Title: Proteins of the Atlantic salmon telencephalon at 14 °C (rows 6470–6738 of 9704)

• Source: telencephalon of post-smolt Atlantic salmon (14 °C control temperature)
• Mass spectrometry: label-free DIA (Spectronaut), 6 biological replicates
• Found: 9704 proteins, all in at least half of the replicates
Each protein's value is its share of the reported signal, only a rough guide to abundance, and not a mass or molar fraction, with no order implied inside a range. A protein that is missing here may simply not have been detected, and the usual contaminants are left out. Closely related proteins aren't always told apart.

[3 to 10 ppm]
{"gene": "ablim2", "accession": "A0A1S3SCE8", "protein": "Actin-binding LIM protein 2 isoform X1"}
{"gene": "adss1c", "accession": "B5DGM4", "protein": "Adenylosuccinate synthetase isozyme 1 C"}
{"gene": "app", "accession": "A0A1S3MU90", "protein": "Amyloid-beta A4 protein"}
{"gene": "ate1", "accession": "A0A1S3N3J1", "protein": "Arginyl-tRNA--protein transferase 1"}
{"gene": "ATG4B", "accession": "B5X0R5", "protein": "Cysteine protease"}
{"gene": "cc001", "accession": "B5XBN7", "protein": "CC001 protein isoform X1"}
{"gene": "ccdc88a", "accession": "A0A1S3N4T5", "protein": "Girdin"}
{"gene": "cdc40", "accession": "A0A1S3S9I3", "protein": "Pre-mRNA-processing factor 17"}
{"gene": "cdh4", "accession": "A0A1S3LJ55", "protein": "Cadherin-4 isoform X1"}
{"gene": "cecr1", "accession": "A0A1S3KQX0", "protein": "adenosine deaminase"}
{"gene": "CHCH7", "accession": "B5X6N4", "protein": "Coiled-coil-helix-coiled-coil-helix domain-containing protein 7"}
{"gene": "chmp6", "accession": "A0A1S3SV98", "protein": "Charged multivesicular body protein 6"}
{"gene": "cog1", "accession": "A0A1S3RDB8", "protein": "Conserved oligomeric Golgi complex subunit 1"}
{"gene": "CPSF2", "accession": "B5X4U8", "protein": "Cleavage and polyadenylation specificity factor subunit 2"}
{"gene": "daam1", "accession": "A0A1S3SQL6", "protein": "Disheveled-associated activator of morphogenesis 1 isoform X1"}
{"gene": "DHB14", "accession": "B5X892", "protein": "17-beta-hydroxysteroid dehydrogenase 14"}
{"gene": "dis3", "accession": "A0A1S3P6M6", "protein": "Exosome complex exonuclease RRP44 isoform X3"}
{"gene": "dlgap3", "accession": "A0A1S3M6V8", "protein": "Disks large-associated protein 3"}
{"gene": "Ef-1g", "accession": "B5RID1", "protein": "Elongation factor 1 gamma"}
{"gene": "eomes", "accession": "A0A1S3M1C1", "protein": "Eomesodermin homolog isoform X1"}
{"gene": "F136A", "accession": "B5XEE9", "protein": "Protein FAM136A"}
{"gene": "f9", "accession": "A0A1S3RIB5", "protein": "Coagulation factor IX"}
{"gene": "fdft1", "accession": "A0A1S3S979", "protein": "Squalene synthase"}
{"gene": "FLJXX", "accession": "B5X2X1", "protein": "Sugar kinase FLJ10986 homolog"}
{"gene": "gfm2", "accession": "A0A1S3KY81", "protein": "Ribosome-releasing factor 2, mitochondrial"}
{"gene": "gpr158", "accession": "A0A1S3Q951", "protein": "Probable G-protein coupled receptor 158"}
{"gene": "gripap1", "accession": "A0A1S3LGT2", "protein": "GRIP1-associated protein 1 isoform X1"}
{"gene": "habp2", "accession": "A0A1S3N3C0", "protein": "Hyaluronan-binding protein 2 isoform X1"}
{"gene": "i2c3", "accession": "A0A1S3PX60", "protein": "Protein argonaute-3"}
{"gene": "igbp1", "accession": "A0A1S2X4W2", "protein": "Immunoglobulin-binding protein 1"}
{"gene": "KDEL2", "accession": "B5X4E9", "protein": "KDEL motif-containing protein 2"}
{"gene": "kiaa1191", "accession": "A0A1S3SUV7", "protein": "Putative monooxygenase p33MONOX"}
{"gene": "LIMS1", "accession": "B5X112", "protein": "LIM domain-containing protein"}
{"gene": "LOC100286414", "accession": "A0A1S3P6P8", "protein": "Fibromodulin"}
{"gene": "LOC100380870", "accession": "A0A1S3KSA6", "protein": "Superkiller viralicidic activity 2-like 2"}
{"gene": "LOC106560350", "accession": "A0A1S3KK01", "protein": "Formin-2-like"}
{"gene": "LOC106560654", "accession": "A0A1S3KKS6", "protein": "14 kDa phosphohistidine phosphatase"}
{"gene": "LOC106561201", "accession": "A0A1S3KNX5", "protein": "Metabotropic glutamate receptor 3"}
{"gene": "LOC106561204", "accession": "A0A1S3KNY0", "protein": "Semaphorin-3ab-like isoform X1"}
{"gene": "LOC106561322", "accession": "A0A1S3KPM0", "protein": "ELKS/Rab6-interacting/CAST family member 1-like isoform X1"}
{"gene": "LOC106561490", "accession": "A0A1S3KQT3", "protein": "Paired box protein Pax-6-like isoform X1"}
{"gene": "LOC106561645", "accession": "A0A1S3KRE6", "protein": "Dynamin-1-like protein isoform X1"}
{"gene": "LOC106561669", "accession": "A0A1S3KRU5", "protein": "Vesicle transport protein GOT1B-like"}
{"gene": "LOC106561674", "accession": "A0A1S3KRT6", "protein": "Potassium voltage-gated channel subfamily A member 1-like"}
{"gene": "LOC106561677", "accession": "A0A1S3KRW5", "protein": "Calcium/calmodulin-dependent protein kinase type 1D-like"}
{"gene": "LOC106561875", "accession": "A0A1S3KSK4", "protein": "WD repeat-containing protein 43-like"}
{"gene": "LOC106561949", "accession": "A0A1S3KTF7", "protein": "Diacylglycerol kinase"}
{"gene": "LOC106561990", "accession": "A0A1S3KUI1", "protein": "Cadherin-8-like isoform X1"}
{"gene": "LOC106562375", "accession": "A0A1S3KVN2", "protein": "Protein LSM14 homolog A-like isoform X1"}
{"gene": "LOC106562387", "accession": "A0A1S3KVQ1", "protein": "Ubiquitin carboxyl-terminal hydrolase CYLD"}
{"gene": "LOC106562546", "accession": "A0A1S3KWA0", "protein": "DmX-like protein 2"}
{"gene": "LOC106563322", "accession": "A0A1S3L171", "protein": "Tight junction protein ZO-2-like isoform X1"}
{"gene": "LOC106563397", "accession": "A0A1S3L0E8", "protein": "Gamma-aminobutyric acid receptor subunit beta-4-like isoform X1"}
{"gene": "LOC106563497", "accession": "A0A1S3L0Z7", "protein": "Protein phosphatase 1 regulatory subunit 14B-like"}
{"gene": "LOC106563583", "accession": "A0A1S3L2I2", "protein": "MAP7 domain-containing protein 2-like isoform X1"}
{"gene": "LOC106563727", "accession": "A0A1S3L255", "protein": "Pre-mRNA-splicing factor RBM22"}
{"gene": "LOC106564454", "accession": "A0A1S3L517", "protein": "Vasorin-like"}
{"gene": "LOC106565113", "accession": "A0A1S3L8L7", "protein": "Retinoblastoma-binding protein 5 isoform X1"}
{"gene": "LOC106565157", "accession": "A0A1S3LAD3", "protein": "Bcl10-interacting CARD protein-like"}
{"gene": "LOC106565561", "accession": "A0A1S3LBG1", "protein": "Protein transport protein Sec61 subunit alpha isoform B"}
{"gene": "LOC106565740", "accession": "A0A1S3LDV0", "protein": "G-protein-signaling modulator 1-like isoform X1"}
{"gene": "LOC106565887", "accession": "A0A1S3LDU3", "protein": "Eukaryotic translation initiation factor 4 gamma 3-like isoform X1"}
{"gene": "LOC106566198", "accession": "A0A1S3LF19", "protein": "Podocalyxin-like protein 2"}
{"gene": "LOC106566283", "accession": "A0A1S3LFC0", "protein": "Cellular nucleic acid-binding protein-like"}
{"gene": "LOC106566447", "accession": "A0A1S3LHF7", "protein": "Syntaphilin-like"}
{"gene": "LOC106566534", "accession": "A0A1S3LGM9", "protein": "Complement C1q tumor necrosis factor-related protein 3-like"}
{"gene": "LOC106566907", "accession": "A0A1S3LJ68", "protein": "Disks large-associated protein 4-like isoform X1"}
{"gene": "LOC106567076", "accession": "A0A1S3LLM9", "protein": "Phosphatidylinositol 5-phosphate 4-kinase type-2 gamma"}
{"gene": "LOC106567126", "accession": "A0A1S3LKP3", "protein": "Cip1-interacting zinc finger protein-like isoform X1"}
{"gene": "LOC106567130", "accession": "A0A1S3LKQ1", "protein": "Synaptotagmin-6-like isoform X1"}
{"gene": "LOC106567167", "accession": "A0A1S3LKY3", "protein": "Transcription factor CP2-like isoform X1"}
{"gene": "LOC106567287", "accession": "A0A1S3LM32", "protein": "Metabotropic glutamate receptor 4-like"}
{"gene": "LOC106567625", "accession": "A0A1S3LNP6", "protein": "non-specific serine/threonine protein kinase"}
{"gene": "LOC106568002", "accession": "A0A1S3LSA1", "protein": "Arginine--tRNA ligase, cytoplasmic"}
{"gene": "LOC106568014", "accession": "A0A1S3LRH7", "protein": "Zinc finger protein 346-like isoform X1"}
{"gene": "LOC106568034", "accession": "A0A1S3RJ83", "protein": "Connector enhancer of kinase suppressor of ras 2-like"}
{"gene": "LOC106568351", "accession": "A0A1S3LTA5", "protein": "Protein prune homolog 2-like isoform X1"}
{"gene": "LOC106568715", "accession": "A0A1S3LV92", "protein": "Low-density lipoprotein receptor-related protein 8-like isoform X1"}
{"gene": "LOC106569128", "accession": "A0A1S3LXE0", "protein": "DNA replication licensing factor MCM4"}
{"gene": "LOC106569175", "accession": "W5S0I8", "protein": "Proteasome subunit alpha type"}
{"gene": "LOC106569216", "accession": "A0A1S3LY39", "protein": "Exocyst complex component 3-like"}
{"gene": "LOC106569218", "accession": "A0A1S3LY50", "protein": "Cullin-1-like"}
{"gene": "LOC106569249", "accession": "A0A1S3LYK7", "protein": "XK-related protein"}
{"gene": "LOC106569526", "accession": "A0A1S3M002", "protein": "Protein unc-13 homolog A-like isoform X1"}
{"gene": "LOC106569607", "accession": "A0A1S3M0A1", "protein": "Epidermal growth factor receptor substrate 15-like 1 isoform X1"}
{"gene": "LOC106569622", "accession": "A0A1S3M0D0", "protein": "Ran-binding protein 3-like isoform X1"}
{"gene": "LOC106570038", "accession": "A0A1S3M2X4", "protein": "Protein argonaute-4"}
{"gene": "LOC106570066", "accession": "A0A1S3M2M9", "protein": "dimethylargininase"}
{"gene": "LOC106570124", "accession": "A0A1S3M3G8", "protein": "Basic salivary proline-rich protein 4-like"}
{"gene": "LOC106570463", "accession": "A0A1S3M5P1", "protein": "Neurabin-1-like isoform X1"}
{"gene": "LOC106570487", "accession": "A0A1S3M532", "protein": "Regulation of nuclear pre-mRNA domain-containing protein 1A-like"}
{"gene": "LOC106570636", "accession": "A0A1S3M6I6", "protein": "Cysteine and histidine-rich protein 1-like isoform X1"}
{"gene": "LOC106570936", "accession": "A0A1S3M7S6", "protein": "Golgi phosphoprotein 3-like"}
{"gene": "LOC106571087", "accession": "A0A1S3M8A9", "protein": "Ras-related protein Rab-15-like"}
{"gene": "LOC106571089", "accession": "A0A1S3M7S0", "protein": "Protein max-like"}
{"gene": "LOC106571336", "accession": "A0A1S3M9K2", "protein": "mitogen-activated protein kinase kinase kinase"}
{"gene": "LOC106571345", "accession": "A0A1S3M9K7", "protein": "Midasin-like"}
{"gene": "LOC106571359", "accession": "A0A1S3M9G4", "protein": "Band 4.1-like protein 2 isoform X1"}
{"gene": "LOC106571378", "accession": "A0A1S3M9K4", "protein": "Protein FAM184A-like isoform X1"}
{"gene": "LOC106571475", "accession": "A0A1S3MA92", "protein": "Centrosomal protein of 170 kDa protein B-like isoform X1"}
{"gene": "LOC106571651", "accession": "A0A1S3MBL0", "protein": "Phospholipase DDHD1-like isoform X1"}
{"gene": "LOC106571964", "accession": "A0A1S3MDN7", "protein": "Charged multivesicular body protein 4c-like"}
{"gene": "LOC106572219", "accession": "A0A1S3MF40", "protein": "Coiled-coil domain-containing protein 22"}
{"gene": "LOC106572920", "accession": "A0A1S3MJC7", "protein": "Methyl-CpG-binding protein 2-like isoform X1"}
{"gene": "LOC106573430", "accession": "A0A1S3MLG5", "protein": "IQ motif and SEC7 domain-containing protein 3-like isoform X1"}
{"gene": "LOC106573618", "accession": "A0A1S3MMF2", "protein": "Serine/threonine-protein phosphatase 6 regulatory subunit 3-like isoform X1"}
{"gene": "LOC106573989", "accession": "A0A1S3MP95", "protein": "Kinesin-like protein KIF1A"}
{"gene": "LOC106574279", "accession": "A0A1S3MRX4", "protein": "Double-stranded RNA-specific editase 1-like isoform X1"}
{"gene": "LOC106574331", "accession": "A0A1S3MR37", "protein": "Muscleblind-like protein 2a isoform X1"}
{"gene": "LOC106574496", "accession": "A0A1S3MRM4", "protein": "Amino-terminal enhancer of split-like isoform X2"}
{"gene": "LOC106574540", "accession": "A0A1S3MS05", "protein": "Vang-like protein"}
{"gene": "LOC106574566", "accession": "A0A1S3MSE9", "protein": "Phospholipase"}
{"gene": "LOC106575396", "accession": "A0A1S3MWA5", "protein": "Uncharacterized protein C1orf43-like isoform X3"}
{"gene": "LOC106575786", "accession": "A0A1S3MYX2", "protein": "Ubiquitin-like-conjugating enzyme ATG3"}
{"gene": "LOC106575954", "accession": "A0A1S3MYP8", "protein": "Transcription intermediary factor 1-alpha-like isoform X1"}
{"gene": "LOC106576597", "accession": "A0A1S3N1N3", "protein": "ATP-binding cassette sub-family C member 9-like"}
{"gene": "LOC106576825", "accession": "A0A1S3N3X9", "protein": "Phosphatidylinositide phosphatase SAC2-like"}
{"gene": "LOC106577248", "accession": "A0A1S3N5C6", "protein": "Zinc finger protein 883-like"}
{"gene": "LOC106577390", "accession": "A0A1S3N6Z5", "protein": "Phospholysine phosphohistidine inorganic pyrophosphate phosphatase-like isoform X1"}
{"gene": "LOC106577698", "accession": "A0A1S3N7V9", "protein": "Neuroligin-1-like"}
{"gene": "LOC106577888", "accession": "A0A1S3N8Q5", "protein": "Proline-, glutamic acid- and leucine-rich protein 1"}
{"gene": "LOC106578219", "accession": "A0A1S3NA98", "protein": "Coiled-coil domain-containing protein 171-like"}
{"gene": "LOC106578844", "accession": "A0A1S3NDJ3", "protein": "RPE-retinal G protein-coupled receptor-like"}
{"gene": "LOC106579406", "accession": "A0A1S3NHM8", "protein": "Serine/threonine-protein kinase TAO2-like isoform X1"}
{"gene": "LOC106579424", "accession": "A0A1S3NHA6", "protein": "Brain-specific angiogenesis inhibitor 1-like"}
{"gene": "LOC106579886", "accession": "A0A1S3NJV7", "protein": "U5 small nuclear ribonucleoprotein 200 kDa helicase"}
{"gene": "LOC106579889", "accession": "A0A1S3NJW6", "protein": "Uncharacterized protein C9orf172 homolog"}
{"gene": "LOC106580150", "accession": "A0A1S3NMC8", "protein": "Nuclear receptor subfamily 2 group F member 1-A-like isoform X1"}
{"gene": "LOC106580469", "accession": "A0A1S3NP74", "protein": "Armadillo repeat protein deleted in velo-cardio-facial syndrome homolog isoform X1"}
{"gene": "LOC106580607", "accession": "A0A1S3NQ43", "protein": "E3 ubiquitin-protein ligase TRIM11-like"}
{"gene": "LOC106580752", "accession": "A0A1S3NQA2", "protein": "CAP-Gly domain-containing linker protein 3-like isoform X1"}
{"gene": "LOC106580754", "accession": "A0A1S3NQU5", "protein": "Aggrecan core protein-like isoform X1"}
{"gene": "LOC106581150", "accession": "A0A1S3NSU6", "protein": "Rho GTPase-activating protein 32-like isoform X1"}
{"gene": "LOC106581163", "accession": "A0A1S3NTC8", "protein": "RNA polymerase II-associated factor 1 homolog"}
{"gene": "LOC106581759", "accession": "A0A1S3NW80", "protein": "Rap guanine nucleotide exchange factor 4-like isoform X1"}
{"gene": "LOC106581879", "accession": "A0A1S3NWN7", "protein": "phosphatidylinositol-3,4-bisphosphate 4-phosphatase"}
{"gene": "LOC106581882", "accession": "A0A1S3NX21", "protein": "U8 snoRNA-decapping enzyme-like isoform X1"}
{"gene": "LOC106582469", "accession": "A0A1S3P0F9", "protein": "Myelin-associated glycoprotein-like isoform X1"}
{"gene": "LOC106582529", "accession": "A0A1S3P0R0", "protein": "Neuropilin-2-like"}
{"gene": "LOC106582557", "accession": "A0A1S3P120", "protein": "Unconventional myosin-X-like"}
{"gene": "LOC106582712", "accession": "A0A1S3P1Q9", "protein": "Cysteine and glycine-rich protein 1-like"}
{"gene": "LOC106582818", "accession": "A0A1S3P2J3", "protein": "Protein argonaute-1 isoform X1"}
{"gene": "LOC106582866", "accession": "A0A1S3P2P8", "protein": "CaM kinase-like vesicle-associated protein"}
{"gene": "LOC106583012", "accession": "A0A1S3P3L4", "protein": "Guanine nucleotide-binding protein-like 3"}
{"gene": "LOC106583316", "accession": "A0A1S3P5H1", "protein": "Sodium/potassium-transporting ATPase subunit alpha"}
{"gene": "LOC106583349", "accession": "A0A1S3P5P5", "protein": "Protein canopy homolog 2-like"}
{"gene": "LOC106583629", "accession": "A0A1S3P7B3", "protein": "Plexin-B1-like isoform X1"}
{"gene": "LOC106583843", "accession": "A0A1S3P8M9", "protein": "Histone deacetylase 11-like"}
{"gene": "LOC106583882", "accession": "A0A1S3P8Q6", "protein": "26S proteasome non-ATPase regulatory subunit 11-like isoform X1"}
{"gene": "LOC106583945", "accession": "A0A1S3P9A8", "protein": "Myc-associated zinc finger protein-like"}
{"gene": "LOC106584324", "accession": "A0A1S3PBQ0", "protein": "Epidermal growth factor receptor substrate 15-like isoform X1"}
{"gene": "LOC106584876", "accession": "A0A1S3PEC0", "protein": "DNA mismatch repair protein Msh3 isoform X1"}
{"gene": "LOC106585430", "accession": "A0A1S3PHL6", "protein": "Arrestin domain-containing protein 1-like"}
{"gene": "LOC106586186", "accession": "A0A1S3PLV6", "protein": "Anion exchange protein"}
{"gene": "LOC106586279", "accession": "A0A1S3PMI4", "protein": "Contactin-associated protein-like 5"}
{"gene": "LOC106586394", "accession": "A0A1S3PN96", "protein": "Signal transducing adapter molecule 2-like"}
{"gene": "LOC106586420", "accession": "A0A1S3PPC5", "protein": "Sterol 26-hydroxylase, mitochondrial-like"}
{"gene": "LOC106587038", "accession": "A0A1S3PT25", "protein": "Solute carrier family 12 member 2-like isoform X1"}
{"gene": "LOC106587167", "accession": "A0A1S3PSU9", "protein": "Neural-cadherin-like"}
{"gene": "LOC106587368", "accession": "A0A1S3PVF2", "protein": "EVI5-like protein isoform X1"}
{"gene": "LOC106587751", "accession": "A0A1S3PXC3", "protein": "Tumor suppressor p53-binding protein 1-like"}
{"gene": "LOC106587802", "accession": "A0A1S3PW78", "protein": "Fibrillin-2-like"}
{"gene": "LOC106589900", "accession": "A0A1S3Q8S6", "protein": "Brain-specific angiogenesis inhibitor 1-associated protein 2"}
{"gene": "LOC106589946", "accession": "A0A1S3Q7L2", "protein": "Nuclear factor 1"}
{"gene": "LOC106590191", "accession": "A0A1S3QAH0", "protein": "Serine/threonine-protein kinase PRP4 homolog"}
{"gene": "LOC106591047", "accession": "A0A1S3QE58", "protein": "Kinesin-associated protein 3-like"}
{"gene": "LOC106591173", "accession": "A0A1S3QEJ0", "protein": "Wiskott-Aldrich syndrome protein family member 3-like"}
{"gene": "LOC106591332", "accession": "A0A1S3QDF6", "protein": "Calcium/calmodulin-dependent protein kinase type II delta chain-like"}
{"gene": "LOC106591789", "accession": "A0A1S3QEU8", "protein": "Coiled-coil domain-containing protein R3HCC1L-like isoform X1"}
{"gene": "LOC106591935", "accession": "A0A1S3QFA1", "protein": "FK506-binding protein-like"}
{"gene": "LOC106592246", "accession": "A0A1S3QI61", "protein": "Acyl-coenzyme A thioesterase THEM4-like isoform X1"}
{"gene": "LOC106592420", "accession": "A0A1S3QGX8", "protein": "Coiled-coil and C2 domain-containing protein 1A-like"}
{"gene": "LOC106592595", "accession": "A0A1S3QHA2", "protein": "OCIA domain-containing protein 1"}
{"gene": "LOC106593278", "accession": "A0A1S3QJB2", "protein": "Epidermal growth factor receptor kinase substrate 8-like protein 2"}
{"gene": "LOC106593465", "accession": "A0A1S3QLN5", "protein": "Caskin-1-like"}
{"gene": "LOC106594871", "accession": "A0A1S3QQQ7", "protein": "ATP-binding cassette sub-family B member 7, mitochondrial-like"}
{"gene": "LOC106596082", "accession": "A0A1S3QT57", "protein": "Casein kinase I isoform delta-like"}
{"gene": "LOC106596109", "accession": "A0A1S3QSE3", "protein": "Protein 4.1-like"}
{"gene": "LOC106597747", "accession": "A0A1S3QY44", "protein": "Voltage-dependent L-type calcium channel subunit alpha-1C-like"}
{"gene": "LOC106599064", "accession": "A0A1S3R160", "protein": "choline-phosphate cytidylyltransferase"}
{"gene": "LOC106599779", "accession": "A0A1S3R3Z2", "protein": "Voltage-dependent R-type calcium channel subunit alpha-1E-like isoform X1"}
{"gene": "LOC106600263", "accession": "A0A1S3R5N4", "protein": "Uncharacterized protein LOC106600263"}
{"gene": "LOC106600517", "accession": "A0A1S3R4X3", "protein": "Ran-binding protein 3-like isoform X1"}
{"gene": "LOC106600853", "accession": "A0A1S3R6Q6", "protein": "Neurabin-2-like"}
{"gene": "LOC106600914", "accession": "A0A1S3R8K8", "protein": "Manganese-transporting ATPase 13A1-like"}
{"gene": "LOC106601025", "accession": "A0A1S3R7L0", "protein": "Signal transducer and activator of transcription"}
{"gene": "LOC106601330", "accession": "A0A1S3RAP2", "protein": "Protein Hook homolog 2-like isoform X1"}
{"gene": "LOC106601830", "accession": "A0A1S3S2N6", "protein": "Tectonin beta-propeller repeat-containing protein 1-like"}
{"gene": "LOC106601980", "accession": "A0A1S3RDQ8", "protein": "Epsin-3-like"}
{"gene": "LOC106602525", "accession": "A0A1S3RFY6", "protein": "Eukaryotic translation initiation factor 2 subunit 1"}
{"gene": "LOC106603134", "accession": "A0A1S3RJ73", "protein": "Vacuolar protein sorting-associated protein 51 homolog"}
{"gene": "LOC106603195", "accession": "A0A1S3RI54", "protein": "XK-related protein"}
{"gene": "LOC106603301", "accession": "A0A1S3RJ75", "protein": "TBC1 domain family member 8B-like isoform X1"}
{"gene": "LOC106603440", "accession": "A0A1S3RLC9", "protein": "Transducin beta-like protein 2"}
{"gene": "LOC106603442", "accession": "A0A1S3RLC5", "protein": "Uncharacterized protein isoform X1"}
{"gene": "LOC106604770", "accession": "A0A1S3RSM0", "protein": "Tubulin--tyrosine ligase-like isoform X1"}
{"gene": "LOC106604848", "accession": "A0A1S3RSX6", "protein": "receptor protein-tyrosine kinase"}
{"gene": "LOC106605475", "accession": "A0A1S3RXP2", "protein": "Protein DEK-like isoform X1"}
{"gene": "LOC106606082", "accession": "A0A1S3RZM0", "protein": "Retinoic acid receptor RXR"}
{"gene": "LOC106606200", "accession": "A0A1S3S030", "protein": "COP9 signalosome complex subunit 1-like isoform X1"}
{"gene": "LOC106606313", "accession": "A0A1S3S0J8", "protein": "Myosin-11-like"}
{"gene": "LOC106606516", "accession": "A0A1S3S1G1", "protein": "Glycerophosphodiester phosphodiesterase 1-like"}
{"gene": "LOC106606772", "accession": "A0A1S3S2I8", "protein": "Long-chain fatty acid transport protein 1-like"}
{"gene": "LOC106607127", "accession": "A0A1S3S4D4", "protein": "Protein FMC1 homolog"}
{"gene": "LOC106607280", "accession": "A0A1S3S5D7", "protein": "5'-nucleotidase"}
{"gene": "LOC106607500", "accession": "A0A1S3S6K5", "protein": "WAS/WASL-interacting protein family member 2-like"}
{"gene": "LOC106607584", "accession": "A0A1S3S725", "protein": "Serine/threonine protein phosphatase 2A regulatory subunit"}
{"gene": "LOC106608384", "accession": "A0A1S3SBQ0", "protein": "Transmembrane protein 214-like isoform X1"}
{"gene": "LOC106608492", "accession": "A0A1S3SC39", "protein": "Ciliary neurotrophic factor"}
{"gene": "LOC106608645", "accession": "A0A1S3SCY0", "protein": "Tripartite motif-containing protein 16-like isoform X1"}
{"gene": "LOC106608945", "accession": "A0A1S3SEB4", "protein": "Probable N-acetyltransferase 16"}
{"gene": "LOC106609177", "accession": "A0A1S3SFM1", "protein": "ADP-ribosylation factor-like protein 1"}
{"gene": "LOC106609192", "accession": "A0A1S3SFR7", "protein": "Conserved oligomeric Golgi complex subunit 5"}
{"gene": "LOC106609556", "accession": "A0A1S3SHZ7", "protein": "Serine/threonine-protein phosphatase CPPED1"}
{"gene": "LOC106609561", "accession": "A0A1S3SI04", "protein": "Protein kinase C and casein kinase substrate in neurons protein 2-like"}
{"gene": "LOC106609687", "accession": "A0A1S3SIG3", "protein": "protein-tyrosine-phosphatase"}
{"gene": "LOC106609973", "accession": "A0A1S3SJM3", "protein": "Mannosyl-oligosaccharide glucosidase"}
{"gene": "LOC106610486", "accession": "A0A1S3SLX0", "protein": "Protocadherin-10-like"}
{"gene": "LOC106610675", "accession": "A0A1S3SMM9", "protein": "Heterogeneous nuclear ribonucleoprotein R-like isoform X1"}
{"gene": "LOC106610788", "accession": "A0A1S3SNB9", "protein": "Protein SCAF8-like isoform X1"}
{"gene": "LOC106611026", "accession": "A0A1S3SPN5", "protein": "Calcium permeable stress-gated cation channel 1-like isoform X1"}
{"gene": "LOC106611156", "accession": "A0A1S3SQB5", "protein": "Protein FAM98B-like"}
{"gene": "LOC106611932", "accession": "A0A1S3SUR5", "protein": "Receptor expression-enhancing protein"}
{"gene": "LOC106612652", "accession": "A0A1S3SYT5", "protein": "Bleomycin hydrolase"}
{"gene": "LOC106612708", "accession": "A0A1S3SZ39", "protein": "Spectrin beta chain, non-erythrocytic 4-like isoform X1"}
{"gene": "LOC106612933", "accession": "A0A1S3T0F2", "protein": "Replication protein A subunit"}
{"gene": "LOC106613514", "accession": "A0A1S3T413", "protein": "RNA-binding protein 25-like"}
{"gene": "LOC106613578", "accession": "A0A1S3T4E8", "protein": "ELAV-like protein"}
{"gene": "LOC106613590", "accession": "A0A1S3T4H6", "protein": "diphthine methyl ester synthase"}
{"gene": "LOC106613655", "accession": "A0A1S3T4V0", "protein": "Coiled-coil domain-containing protein 124-like"}
{"gene": "map3k5", "accession": "A0A1S3S855", "protein": "mitogen-activated protein kinase kinase kinase"}
{"gene": "nck2", "accession": "A0A1S3PRJ0", "protein": "Cytoplasmic protein"}
{"gene": "pcdh10", "accession": "A0A1S3SU15", "protein": "Protocadherin-10 isoform X1"}
{"gene": "pck2", "accession": "A0A1S3Q997", "protein": "phosphoenolpyruvate carboxykinase (GTP)"}
{"gene": "pde4b", "accession": "A0A1S3KJV6", "protein": "Phosphodiesterase"}
{"gene": "pdia5", "accession": "A0A1S3NZC9", "protein": "Protein disulfide-isomerase A5 isoform X1"}
{"gene": "PDLI4", "accession": "B5X0P9", "protein": "PDZ and LIM domain protein 4"}
{"gene": "pelo", "accession": "A0A1S3NF63", "protein": "Protein pelota homolog"}
{"gene": "PHP14", "accession": "B5X7K4", "protein": "14 kDa phosphohistidine phosphatase"}
{"gene": "PLAK", "accession": "B5X4L1", "protein": "Junction plakoglobin"}
{"gene": "ppp4r4", "accession": "A0A1S3MC71", "protein": "Serine/threonine-protein phosphatase 4 regulatory subunit 4 isoform X1"}
{"gene": "PQBP1", "accession": "B9ELZ9", "protein": "Polyglutamine-binding protein 1"}
{"gene": "prkacb", "accession": "A0A1S3T3E7", "protein": "cAMP-dependent protein kinase"}
{"gene": "prrc1", "accession": "A0A1S3M8V0", "protein": "Protein PRRC1"}
{"gene": "ptpn9", "accession": "A0A1S3KLC0", "protein": "Tyrosine-protein phosphatase non-receptor type 9 isoform X1"}
{"gene": "rcn1", "accession": "A0A1S3KWB8", "protein": "Reticulocalbin-1"}
{"gene": "robo1", "accession": "A0A1S3T283", "protein": "Roundabout homolog 1"}
{"gene": "RT18B", "accession": "B5X7Q8", "protein": "28S ribosomal protein S18b, mitochondrial"}
{"gene": "scamp1", "accession": "A0A1S3LT08", "protein": "Secretory carrier-associated membrane protein"}
{"gene": "SCLY", "accession": "C0HB38", "protein": "Selenocysteine lyase"}
{"gene": "scn4b", "accession": "A0A1S3SZ89", "protein": "Sodium channel subunit beta-4 isoform X1"}
{"gene": "slc25a35", "accession": "A0A1S3RHP1", "protein": "Solute carrier family 25 member 35"}
{"gene": "snx15", "accession": "A0A1S3NAG4", "protein": "Sorting nexin-15"}
{"gene": "SRP09", "accession": "B5XC93", "protein": "Signal recognition particle 9 kDa protein"}
{"gene": "STA5B", "accession": "C0HB67", "protein": "Signal transducer and activator of transcription"}
{"gene": "stra6", "accession": "A0A1S3PE29", "protein": "Stimulated by retinoic acid gene 6 protein homolog"}
{"gene": "syk", "accession": "A0A1S3MBP8", "protein": "Tyrosine-protein kinase"}
{"gene": "T126A", "accession": "B5XG45", "protein": "Transmembrane protein 126A"}
{"gene": "tenm2", "accession": "A0A1S3RMU9", "protein": "Teneurin-2 isoform X1"}
{"gene": "TGM1", "accession": "B5X2G3", "protein": "Protein-glutamine gamma-glutamyltransferase K"}
{"gene": "THAS", "accession": "C0H8T2", "protein": "Thromboxane-A synthase"}
{"gene": "THTPA", "accession": "B5RI63", "protein": "Thiamine-triphosphatase"}
{"gene": "tm7sf2", "accession": "A0A1S3RI45", "protein": "Delta(14)-sterol reductase"}
{"gene": "tmem201", "accession": "A0A1S3MDV3", "protein": "Transmembrane protein 201 isoform X1"}
{"gene": "tmem55a", "accession": "A0A1S3Q4K6", "protein": "Phosphatidylinositol-4,5-bisphosphate 4-phosphatase"}
{"gene": "TRM1", "accession": "C0HB58", "protein": "tRNA (guanine(26)-N(2))-dimethyltransferase"}
{"gene": "yars2", "accession": "A0A1S3KMY2", "protein": "Tyrosine--tRNA ligase"}
{"gene": "YOY6", "accession": "C0H8B1", "protein": "E3 ubiquitin-protein ligase KCMF1"}
{"gene": "ZN706", "accession": "C0H7U5", "protein": "Zinc finger protein 706"}